Title: FBLN1, Fibulin-1, Gallus gallus

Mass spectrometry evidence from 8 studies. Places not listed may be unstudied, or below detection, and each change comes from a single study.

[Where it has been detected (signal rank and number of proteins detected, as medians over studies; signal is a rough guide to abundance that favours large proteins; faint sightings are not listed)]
bursa of Fabricius (Gallus gallus with Reticuloendotheliosis virus); no. 1300 of 5600 (1 study)
brain; no. 1600 of 6300 (1 study)
liver; no. 2200 of 5300 (1 study)
midbrain; no. 2500 of 5800 (1 study)
chondrogenic micromass culture; no. 2800 of 5900 (1 study)

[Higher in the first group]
blood plasma of broiler chickens; severe necrotic enteritis vs control: 1.7× (n=9)

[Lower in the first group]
chondrogenic micromass cultures from chicken embryonic limb bud chondroprogenitor cells; day 15 vs day 1 of chondrogenic culture: 1.9× (n=3)
chondrogenic micromass cultures from chicken embryonic limb bud chondroprogenitor cells; day 6 vs day 1 of chondrogenic culture: 1.7× (n=3)

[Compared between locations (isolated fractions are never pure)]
Gallus gallus embryo cells; migrasomes (collagen) vs cell body: 3.6× higher (n=3)
Gallus gallus embryo cells; migrasomes (trypsin) vs cell body: 3.1× higher (n=2)

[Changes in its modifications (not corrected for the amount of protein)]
S152 phosphorylation (O73775): chicken embryos (blastoderm); 4 h incubation at 37.8 °C vs diapause: 1.4× lower (n=3)